**GLYMA_13G207900, dihydroxy-acid dehydratase, Glycine max**

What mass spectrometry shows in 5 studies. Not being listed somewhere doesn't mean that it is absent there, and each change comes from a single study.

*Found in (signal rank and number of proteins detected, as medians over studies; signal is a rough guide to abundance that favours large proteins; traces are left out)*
- radicle — #640 of 3100 (1 study)
- alternative protein food — #940 of 4300 (1 study)
- leaf — #740 of 1900 (3 studies, 640 to 790)